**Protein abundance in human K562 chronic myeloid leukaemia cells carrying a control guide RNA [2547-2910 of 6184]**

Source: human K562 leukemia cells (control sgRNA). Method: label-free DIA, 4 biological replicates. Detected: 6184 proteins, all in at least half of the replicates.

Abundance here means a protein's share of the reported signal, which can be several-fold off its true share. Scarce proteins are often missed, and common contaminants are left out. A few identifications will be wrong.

E3 ubiquitin-protein ligase RING2 (RNF2): 49 ppm; Protein ZNRD2 (ZNRD2): 49 ppm; Dynein axonemal assembly factor 5 (DNAAF5): 49 ppm; Nucleolar complex protein 3 homolog (NOC3L): 49 ppm; tRNA (guanine(27)-N(2))-dimethyltransferase (TRMT1L): 49 ppm; Transmembrane protein 209 (TMEM209): 49 ppm; Multiple inositol polyphosphate phosphatase 1 (MINPP1): 49 ppm; Protein cereblon (CRBN): 49 ppm; Charged multivesicular body protein 4a (CHMP4A): 49 ppm; Nitric oxide-associated protein 1 (NOA1): 48 ppm; Interferon-induced, double-stranded RNA-activated protein kinase (EIF2AK2): 48 ppm; Kinase D-interacting substrate of 220 kDa (KIDINS220): 48 ppm; Aurora kinase B (AURKB): 48 ppm; DNA-binding protein Ikaros (IKZF1/IKZF4): 48 ppm; Ribosomal RNA-processing protein 7 homolog A (RRP7A): 48 ppm; RNA-binding protein 27 (RBM27): 48 ppm; Syntaxin-5 (STX5): 48 ppm; Wings apart-like protein homolog (WAPL): 48 ppm; Peptidyl-prolyl cis-trans isomerase NIMA-interacting 1 (PIN1): 48 ppm.
Mannose-1-phosphate guanylyltransferase catalytic subunit beta (GMPPB): 48 ppm; Large ribosomal subunit protein uL2m (MRPL2): 48 ppm; Glycine cleavage system H protein, mitochondrial (GCSH): 48 ppm; Developmentally-regulated GTP-binding protein 2 (DRG2): 48 ppm; Regulation of nuclear pre-mRNA domain-containing protein 1A (RPRD1A): 48 ppm; Pre-mRNA-splicing regulator WTAP (WTAP): 48 ppm; Geminin (GMNN): 48 ppm; UDP-N-acetylglucosamine--dolichyl-phosphate N-acetylglucosaminephosphotransferase (DPAGT1): 48 ppm; NADH dehydrogenase [ubiquinone] 1 alpha subcomplex subunit 5 (NDUFA5): 48 ppm; Protein strawberry notch homolog 1 (SBNO1): 48 ppm; tRNA N(3)-cytidine methyltransferase METTL2B (METTL2B): 48 ppm; mRNA export factor GLE1 (GLE1): 48 ppm; Beta-catenin-like protein 1 (CTNNBL1): 48 ppm; Large ribosomal subunit protein uL4m (MRPL4): 48 ppm; 3-oxoacyl-[acyl-carrier-protein] synthase, mitochondrial (OXSM): 48 ppm; Xaa-Pro aminopeptidase 1 (XPNPEP1): 48 ppm; NADH dehydrogenase [ubiquinone] flavoprotein 2, mitochondrial (NDUFV2): 48 ppm; Macoilin (MACO1): 48 ppm; Gelsolin (GSN): 48 ppm.
Nucleolar GTP-binding protein 2 (GNL2): 48 ppm; Platelet glycoprotein Ib beta chain (GP1BB): 48 ppm; Proton-transporting V-type ATPase complex assembly regulator TMEM9 (TMEM9): 48 ppm; Glycogen debranching enzyme (AGL): 48 ppm; Tubulin-specific chaperone C (TBCC): 48 ppm; E3 ubiquitin-protein ligase MYCBP2 (MYCBP2): 48 ppm; Armadillo repeat-containing X-linked protein 3 (ARMCX3): 48 ppm; Large ribosomal subunit protein mL55 (MRPL55): 48 ppm; E3 ubiquitin-protein ligase RNF181 (RNF181): 48 ppm; Mediator of RNA polymerase II transcription subunit 15 (MED15): 48 ppm; Conserved oligomeric Golgi complex subunit 1 (COG1): 48 ppm; Opioid growth factor receptor (OGFR): 48 ppm; 4'-phosphopantetheine phosphatase (PANK4): 47 ppm; Cell division control protein 45 homolog (CDC45): 47 ppm; Probable N-acetyltransferase 14 (NAT14): 47 ppm; Serine/threonine-protein kinase PLK1 (PLK1): 47 ppm; Retinol dehydrogenase 10 (RDH10): 47 ppm; Translational activator of cytochrome c oxidase 1 (TACO1): 47 ppm; Armadillo repeat-containing protein 6 (ARMC6): 47 ppm.
Protein PBDC1 (PBDC1): 47 ppm; Putative E3 ubiquitin-protein ligase UBR7 (UBR7): 47 ppm; Guanine nucleotide-binding protein G(q) subunit alpha (GNAQ): 47 ppm; Nurim (NRM): 47 ppm; Geranylgeranyl transferase type-2 subunit alpha (RABGGTA): 47 ppm; Peregrin (BRPF1): 47 ppm; Coilin (COIL): 47 ppm; Beta-adducin (ADD2): 47 ppm; pre-mRNA 3' end processing protein WDR33 (WDR33): 47 ppm; Rho GTPase-activating protein 6 (ARHGAP6): 47 ppm; Sodium-coupled neutral amino acid symporter 1 (SLC38A1): 47 ppm; Protoporphyrinogen oxidase (PPOX): 47 ppm; Ubiquitin carboxyl-terminal hydrolase 8 (USP8): 47 ppm; Coiled-coil domain-containing protein 137 (CCDC137): 47 ppm; Large ribosomal subunit protein uL30m (MRPL30): 47 ppm; Sphingomyelin phosphodiesterase 4 (SMPD4): 47 ppm; Signal transducing adapter molecule 1 (STAM): 47 ppm; SWI/SNF-related matrix-associated actin-dependent regulator of chromatin subfamily A member 2 (SMARCA2/SMARCA4): 47 ppm; Coiled-coil domain-containing protein 50 (CCDC50): 47 ppm.
Phospholipid hydroperoxide glutathione peroxidase GPX4 (GPX4): 47 ppm; Ras-related protein Rap-2b (RAP2B): 47 ppm; NAD kinase 2, mitochondrial (NADK2): 47 ppm; Serine/threonine-protein phosphatase 6 regulatory ankyrin repeat subunit A (ANKRD28): 47 ppm; Prolyl 4-hydroxylase subunit alpha-1 (P4HA1): 47 ppm; Nuclear respiratory factor 1 (NRF1): 47 ppm; Ribosome quality control complex subunit NEMF (NEMF): 46 ppm; Large ribosomal subunit protein mL42 (MRPL42): 46 ppm; Nectin-2 (NECTIN2): 46 ppm; Mitochondrial fission process protein 1 (MTFP1): 46 ppm; Serine/threonine-protein kinase 4 (STK4): 46 ppm; 3'-5' exoribonuclease 1 (ERI1): 46 ppm; Vacuolar-sorting protein SNF8 (SNF8): 46 ppm; Mitochondrial carrier homolog 1 (MTCH1): 46 ppm; D-aminoacyl-tRNA deacylase 1 (DTD1): 46 ppm; Arfaptin-1 (ARFIP1): 46 ppm; Golgi apparatus protein 1 (GLG1): 46 ppm; Probable ribosome biogenesis protein RLP24 (RSL24D1): 46 ppm; Testis-specific Y-encoded protein 2 (TSPY2/TSPY3/TSPY4/…): 46 ppm.
Pro-cathepsin H (CTSH): 46 ppm; Ribosome-releasing factor 2, mitochondrial (GFM2): 46 ppm; 5'-nucleotidase domain-containing protein 2 (NT5DC2): 46 ppm; V-type proton ATPase 116 kDa subunit a 2 (ATP6V0A2): 46 ppm; Leucine carboxyl methyltransferase 1 (LCMT1): 46 ppm; Serine/threonine-protein phosphatase 2A 56 kDa regulatory subunit alpha isoform (PPP2R5A): 46 ppm; ATP-binding cassette sub-family B member 10, mitochondrial (ABCB10): 46 ppm; Serine/arginine-rich splicing factor 4 (SRSF4): 46 ppm; 1-acyl-sn-glycerol-3-phosphate acyltransferase epsilon (AGPAT5): 46 ppm; Ubiquitin domain-containing protein UBFD1 (UBFD1): 46 ppm; Aspartyl/asparaginyl beta-hydroxylase (ASPH): 46 ppm; Ran-binding protein 9 (RANBP9): 46 ppm; Beta-arrestin-1 (ARRB1): 45 ppm; CAP-Gly domain-containing linker protein 1 (CLIP1): 45 ppm; NPC intracellular cholesterol transporter 1 (NPC1): 45 ppm; Glycogen synthase kinase-3 alpha (GSK3A): 45 ppm; Coiled-coil domain-containing protein 86 (CCDC86): 45 ppm; Protein scribble homolog (SCRIB): 45 ppm; DNA-directed RNA polymerase II subunit RPB1 (POLR2A): 45 ppm.
Uncharacterized protein KIAA1143 (KIAA1143): 45 ppm; Mannose-6-phosphate isomerase (MPI): 45 ppm; Angio-associated migratory cell protein (AAMP): 45 ppm; Oxaloacetate tautomerase FAHD2A, mitochondrial (FAHD2A): 45 ppm; Single-stranded DNA-binding protein 3 (SSBP3): 45 ppm; WD repeat-containing protein 26 (WDR26): 45 ppm; Phostensin (PPP1R18): 45 ppm; AP-3 complex subunit mu-1 (AP3M1): 45 ppm; Nuclear inhibitor of protein phosphatase 1 (PPP1R8): 45 ppm; Variable charge X-linked protein 1 (VCX/VCX3B/VCX2/…): 45 ppm; Tetratricopeptide repeat protein 4 (TTC4): 45 ppm; Nuclear nucleic acid-binding protein C1D (C1D): 45 ppm; Golgi resident protein GCP60 (ACBD3): 45 ppm; Protein flightless-1 homolog (FLII): 45 ppm; 1,5-anhydro-D-fructose reductase (AKR1E2): 45 ppm; Cytosolic 5'-nucleotidase 3A (NT5C3A): 45 ppm; Transmembrane emp24 domain-containing protein 4 (TMED4): 45 ppm; LEM domain-containing protein 2 (LEMD2): 45 ppm; Torsin-1A-interacting protein 2 (TOR1AIP2): 45 ppm.
Early endosome antigen 1 (EEA1): 45 ppm; Lysocardiolipin acyltransferase 1 (LCLAT1): 45 ppm; Kinesin light chain 1 (KLC1): 45 ppm; Protein Churchill (CHURC1): 45 ppm; Sodium-coupled neutral amino acid symporter 2 (SLC38A2): 45 ppm; Paired amphipathic helix protein Sin3a (SIN3A): 45 ppm; (E3-independent) E2 ubiquitin-conjugating enzyme (UBE2O): 45 ppm; Haloacid dehalogenase-like hydrolase domain-containing 5 (HDHD5): 45 ppm; Cleavage stimulation factor subunit 2 tau variant (CSTF2T): 45 ppm; Inner centromere protein (INCENP): 45 ppm; Complement decay-accelerating factor (CD55): 45 ppm; Exocyst complex component 2 (EXOC2): 45 ppm; Histone deacetylase 3 (HDAC3): 45 ppm; Nuclear envelope integral membrane protein 1 (NEMP1): 45 ppm; UAP56-interacting factor (FYTTD1): 45 ppm; Probable E3 ubiquitin-protein ligase HERC4 (HERC4): 45 ppm; Transcription factor Sp1 (SP1): 45 ppm; Anoctamin-10 (ANO10): 44 ppm; Copine-1 (CPNE1): 44 ppm.
Omega-amidase NIT2 (NIT2): 44 ppm; Elongator complex protein 2 (ELP2): 44 ppm; Gem-associated protein 2 (GEMIN2): 44 ppm; Succinate-semialdehyde dehydrogenase, mitochondrial (ALDH5A1): 44 ppm; Ubiquitin-conjugating enzyme E2 S (UBE2S): 44 ppm; Cell division cycle protein 23 homolog (CDC23): 44 ppm; Perilipin-2 (PLIN2): 44 ppm; PIH1 domain-containing protein 1 (PIH1D1): 44 ppm; DCN1-like protein 5 (DCUN1D5): 44 ppm; Importin subunit alpha-5 (KPNA1): 44 ppm; Ras-related protein Rab-9A (RAB9A): 44 ppm; GTP-binding protein 2 (GTPBP2): 44 ppm; GMP reductase 2 (GMPR2): 44 ppm; Ribosome biogenesis protein SLX9 homolog (SLX9): 44 ppm; Ubiquinol-cytochrome c reductase complex assembly factor 1 (UQCC1): 44 ppm; Short-chain dehydrogenase/reductase 3 (DHRS3): 44 ppm; Nucleoporin NDC1 (NDC1): 44 ppm; ESF1 homolog (ESF1): 44 ppm; Proline-, glutamic acid- and leucine-rich protein 1 (PELP1): 44 ppm.
Transforming acidic coiled-coil-containing protein 3 (TACC3): 44 ppm; Phosphatidylinositol 5-phosphate 4-kinase type-2 gamma (PIP4K2C): 44 ppm; UPF0598 protein C8orf82 (C8orf82): 44 ppm; Putative divalent cation/proton antiporter TMEM165 (TMEM165): 44 ppm; Deoxycytidine kinase (DCK): 44 ppm; Very long chain fatty acid elongase 5 (ELOVL5): 44 ppm; Lysine-specific demethylase 2A (KDM2A): 44 ppm; Syntaxin-18 (STX18): 44 ppm; CDK5 regulatory subunit-associated protein 3 (CDK5RAP3): 44 ppm; Regulator of G-protein signaling 10 (RGS10): 44 ppm; Nitric oxide synthase-interacting protein (NOSIP): 44 ppm; Optic atrophy 3 protein (OPA3): 44 ppm; Serine/threonine-protein kinase TAO3 (TAOK3): 44 ppm; Dual specificity mitogen-activated protein kinase kinase 7 (MAP2K7): 44 ppm; TNF receptor-associated factor 2 (TRAF2): 44 ppm; Acylphosphatase-1 (ACYP1): 43 ppm; Myosin-14 (MYH14): 43 ppm, seen in 2 of 4; Palmitoyl-protein thioesterase ABHD10, mitochondrial (ABHD10): 43 ppm; Heparan sulfate 2-O-sulfotransferase 1 (HS2ST1): 43 ppm.
Coiled-coil domain-containing protein 134 (CCDC134): 43 ppm; Probable RNA-binding protein EIF1AD (EIF1AD): 43 ppm; Negative elongation factor C/D (NELFCD): 43 ppm; Protein S100-P (S100P): 43 ppm; Cytochrome b-c1 complex subunit 6, mitochondrial (UQCRH): 43 ppm; RNA-binding protein 33 (RBM33): 43 ppm; YTH domain-containing protein 1 (YTHDC1): 43 ppm; TATA box-binding protein-like 1 (TBPL1): 43 ppm; Small ribosomal subunit protein uS17m (MRPS17): 43 ppm; Mitochondrial potassium channel ATP-binding subunit (ABCB8): 43 ppm; tRNA (guanine-N(7)-)-methyltransferase non-catalytic subunit WDR4 (WDR4): 43 ppm; Multiple myeloma tumor-associated protein 2 (MMTAG2): 43 ppm; Chaperone Ric-8A (RIC8A): 43 ppm; Programmed cell death protein 2 (PDCD2): 43 ppm; NADH dehydrogenase [ubiquinone] 1 beta subcomplex subunit 7 (NDUFB7): 43 ppm; DNA-directed RNA polymerase II subunit RPB3 (POLR2C): 43 ppm; Nucleoside diphosphate kinase 3 (NME3): 43 ppm; ER membrane protein complex subunit 3 (EMC3): 43 ppm; CTD small phosphatase-like protein 2 (CTDSPL2): 43 ppm.
Nucleolar and spindle-associated protein 1 (NUSAP1): 43 ppm; R3H domain-containing protein 4 (R3HDM4): 43 ppm; Phospholipase A-2-activating protein (PLAA): 43 ppm; Thioredoxin-like protein 4A (TXNL4A): 43 ppm; NF-kappa-B essential modulator (IKBKG): 43 ppm; Peptide-N(4)-(N-acetyl-beta-glucosaminyl)asparagine amidase (NGLY1): 43 ppm; Dedicator of cytokinesis protein 8 (DOCK8/DOCK7): 43 ppm; Deoxyhypusine synthase (DHPS): 43 ppm; Tyrosine-protein kinase BTK (BTK): 43 ppm; Ras-related protein Rab-4A (RAB4A): 43 ppm; NADH dehydrogenase [ubiquinone] iron-sulfur protein 4, mitochondrial (NDUFS4): 43 ppm; Prolyl endopeptidase-like (PREPL): 43 ppm; E3 ubiquitin-protein ligase RNF126 (RNF126): 43 ppm; General transcription factor 3C polypeptide 5 (GTF3C5): 42 ppm; Periodic tryptophan protein 1 homolog (PWP1): 42 ppm; Transport and Golgi organization protein 1 homolog (MIA3): 42 ppm; Bifunctional arginine demethylase and lysyl-hydroxylase JMJD6 (JMJD6): 42 ppm; Carnitine O-palmitoyltransferase 2, mitochondrial (CPT2): 42 ppm; Lysine-specific demethylase 5C (KDM5C): 42 ppm.
Protein phosphatase 1B (PPM1B/PPM1A): 42 ppm; Protein FAM210A (FAM210A): 42 ppm; Torsin-4A (TOR4A): 42 ppm; DnaJ homolog subfamily C member 12 (DNAJC12): 42 ppm; Ubiquitin-associated protein 2 (UBAP2): 42 ppm; Prefoldin subunit 4 (PFDN4): 42 ppm; Signal transducer and activator of transcription 2 (STAT2): 42 ppm; Oxaloacetate tautomerase FAHD2B, mitochondrial (FAHD2B/FAHD2A): 42 ppm; Ribosomal protein S6 kinase beta-2 (RPS6KB2): 42 ppm; Presenilin-1 (PSEN1): 42 ppm; Iron-sulfur cluster assembly factor IBA57, mitochondrial (IBA57): 42 ppm; 2-iminobutanoate/2-iminopropanoate deaminase (RIDA): 42 ppm; Transmembrane protein 106B (TMEM106B): 42 ppm; Phosducin-like protein 3 (PDCL3): 42 ppm; Trafficking protein particle complex subunit 2-like protein (TRAPPC2L): 42 ppm; DNA-directed RNA polymerase I subunit RPA1 (POLR1A): 42 ppm; Rho GTPase-activating protein 17 (ARHGAP17): 42 ppm; Oxidoreductase NAD-binding domain-containing protein 1 (OXNAD1): 42 ppm; Regulator of nonsense transcripts 3B (UPF3B): 42 ppm.
Mitofusin-2 (MFN2): 42 ppm; U6 snRNA-associated Sm-like protein LSm1 (LSM1): 42 ppm; Melanoma-associated antigen D2 (MAGED2): 42 ppm; Cullin-4A (CUL4A): 42 ppm; Centriole and centriolar satellite protein OFD1 (OFD1): 42 ppm; DNA-directed RNA polymerase III subunit RPC5 (POLR3E): 42 ppm; Cyclin-dependent kinase 9 (CDK9): 42 ppm; Persulfide dioxygenase ETHE1, mitochondrial (ETHE1): 42 ppm; Programmed cell death protein 2-like (PDCD2L): 42 ppm; RNA-binding protein 5 (RBM5): 42 ppm; Transmembrane 9 superfamily member 2 (TM9SF2): 42 ppm; Methyl-CpG-binding protein 2 (MECP2): 42 ppm; Helicase-like transcription factor (HLTF): 42 ppm; Midasin (MDN1): 41 ppm; Unconventional myosin-Id (MYO1D): 41 ppm; Dephospho-CoA kinase domain-containing protein (DCAKD): 41 ppm; Serine/threonine-protein kinase PRP4 homolog (PRP4K): 41 ppm; Small ribosomal subunit protein bS18m (MRPS18C): 41 ppm; SHC-transforming protein 1 (SHC1): 41 ppm.
ATP-dependent RNA helicase DDX51 (DDX51): 41 ppm; Pericentriolar material 1 protein (PCM1): 41 ppm; Rab-like protein 3 (RABL3): 41 ppm; A-kinase anchor protein 1, mitochondrial (AKAP1): 41 ppm; CCAAT/enhancer-binding protein beta (CEBPB): 41 ppm; 5'-nucleotidase domain-containing protein 1 (NT5DC1): 41 ppm; Remodeling and spacing factor 1 (RSF1): 41 ppm; EARP and GARP complex-interacting protein 1 (EIPR1): 41 ppm; Retinoid-inducible serine carboxypeptidase (SCPEP1): 41 ppm; DNA replication complex GINS protein PSF1 (GINS1): 41 ppm; FMR1-interacting protein NUFIP2 (NUFIP2): 41 ppm; eEF1A lysine and N-terminal methyltransferase (METTL13): 41 ppm; Neuron navigator 1 (NAV1): 41 ppm; DNA polymerase delta subunit 2 (POLD2): 41 ppm; cAMP-regulated phosphoprotein 19 (ARPP19): 41 ppm; Enoyl-[acyl-carrier-protein] reductase, mitochondrial (MECR): 41 ppm; E3 ubiquitin-protein ligase Hakai (CBLL1): 41 ppm; Carnitine O-palmitoyltransferase 1, liver isoform (CPT1A): 41 ppm; ADP-ribosylation factor-like protein 2-binding protein (ARL2BP): 41 ppm.
DNA primase small subunit (PRIM1): 41 ppm; THO complex subunit 7 (THOC7): 41 ppm; Protein KRI1 homolog (KRI1): 41 ppm; LIM domain and actin-binding protein 1 (LIMA1): 41 ppm; Rieske domain-containing protein (RFESD): 41 ppm; WD repeat-containing protein 55 (WDR55): 41 ppm; Cyclin-Y (CCNY): 41 ppm; Zinc finger protein 888 (ZNF888): 40 ppm; Syntaxin-binding protein 3 (STXBP3): 40 ppm; Tumor protein D53 (TPD52L1): 40 ppm; Ubiquitin carboxyl-terminal hydrolase MINDY-3 (MINDY3): 40 ppm; Adenylate kinase 4, mitochondrial (AK4): 40 ppm; Protein NipSnap homolog 3A (NIPSNAP3A): 40 ppm; Mannose-1-phosphate guanylyltransferase regulatory subunit alpha (GMPPA): 40 ppm; Pre-mRNA-splicing factor SYF1 (XAB2): 40 ppm; STAM-binding protein (STAMBP): 40 ppm; NHL repeat-containing protein 2 (NHLRC2): 40 ppm; Cell cycle checkpoint protein RAD1 (RAD1): 40 ppm; CMP-N-acetylneuraminate-beta-galactosamide-alpha-2,3-sialyltransferase 2 (ST3GAL2): 40 ppm.
Nestin (NES): 40 ppm; Histone chaperone ASF1B (ASF1B): 40 ppm; 18S rRNA (guanine-N(7))-methyltransferase (BUD23): 40 ppm; 1-phosphatidylinositol 4,5-bisphosphate phosphodiesterase gamma-2 (PLCG2): 40 ppm; Protein phosphatase 1 regulatory subunit 35 (PPP1R35): 40 ppm; ORM1-like protein 3 (ORMDL3): 40 ppm; Integrator complex subunit 13 (INTS13): 40 ppm; Torsin-1B (TOR1B): 40 ppm; Sequestosome-1 (SQSTM1): 40 ppm; Tyrosine--tRNA ligase, mitochondrial (YARS2): 40 ppm; UDP-N-acetylglucosamine--peptide N-acetylglucosaminyltransferase 110 kDa subunit (OGT): 40 ppm; Pre-mRNA-splicing factor ISY1 homolog (ISY1): 40 ppm; Pyridoxal-dependent decarboxylase domain-containing protein 1 (PDXDC1): 40 ppm; Cytochrome c oxidase subunit 7A2-like, mitochondrial (COX7A2L): 40 ppm; Shootin-1 (SHTN1): 40 ppm; Oxysterol-binding protein-related protein 8 (OSBPL8): 40 ppm; Testis-expressed protein 10 (TEX10): 40 ppm; Endoplasmic reticulum membrane protein complex subunit 7 (EMC7): 40 ppm; Protein Hikeshi (HIKESHI): 40 ppm.
Serine/threonine-protein kinase mTOR (MTOR): 40 ppm; RNA exonuclease 4 (REXO4): 40 ppm; Centrosomal protein of 170 kDa (CEP170): 40 ppm; Zinc finger HIT domain-containing protein 2 (ZNHIT2): 40 ppm; Phosphatidylserine synthase 2 (PTDSS2): 40 ppm; Caspase-8 (CASP8): 40 ppm; Eukaryotic translation initiation factor 4E-binding protein 1 (EIF4EBP1): 40 ppm; Mini-chromosome maintenance complex-binding protein (MCMBP): 40 ppm; Unconventional myosin-If (MYO1F): 40 ppm; Dual specificity protein phosphatase 12 (DUSP12): 40 ppm; Serine/arginine-rich splicing factor 11 (SRSF11): 40 ppm; Chromodomain-helicase-DNA-binding protein 7 (CHD7): 40 ppm; GA-binding protein alpha chain (GABPA): 39 ppm; Golgi integral membrane protein 4 (GOLIM4): 39 ppm; Telomeric repeat-binding factor 2-interacting protein 1 (TERF2IP): 39 ppm; Lysophosphatidylcholine acyltransferase 2 (LPCAT2): 39 ppm; Cilia- and flagella-associated protein 45 (CFAP45): 39 ppm; FAD synthase (FLAD1): 39 ppm; Nucleobindin-1 (NUCB1): 39 ppm.
Prolyl 3-hydroxylase OGFOD1 (OGFOD1): 39 ppm; Cdc42-interacting protein 4 (TRIP10): 39 ppm; 28S rRNA (uridine-N(3))-methyltransferase (SPOUT1): 39 ppm; TELO2-interacting protein 1 homolog (TTI1): 39 ppm; Death-inducer obliterator 1 (DIDO1): 39 ppm; ADP-ribosylation factor-like protein 6-interacting protein 4 (ARL6IP4): 39 ppm; Ubiquitin carboxyl-terminal hydrolase 3 (USP3): 39 ppm; Ubiquinol-cytochrome c reductase complex assembly factor 2 (UQCC2): 39 ppm; Acyl-coenzyme A diphosphatase NUDT19 (NUDT19): 39 ppm; Phenylalanine--tRNA ligase, mitochondrial (FARS2): 39 ppm; S-adenosylhomocysteine hydrolase-like protein 1 (AHCYL1): 39 ppm; Keratinocyte-associated transmembrane protein 2 (KCT2): 39 ppm; Astrocytic phosphoprotein PEA-15 (PEA15): 39 ppm; Anaphase-promoting complex subunit 7 (ANAPC7): 39 ppm; ADP-ribosylation factor-like protein 15 (ARL15): 39 ppm; Transforming acidic coiled-coil-containing protein 1 (TACC1): 39 ppm; Electron transfer flavoprotein-ubiquinone oxidoreductase, mitochondrial (ETFDH): 39 ppm; Ubiquilin-4 (UBQLN4): 39 ppm; Probable ATP-dependent RNA helicase DHX37 (DHX37): 39 ppm.
Stromal membrane-associated protein 1 (SMAP1): 39 ppm; Upstream-binding protein 1 (UBP1): 39 ppm; Arf-GAP domain and FG repeat-containing protein 1 (AGFG1): 39 ppm.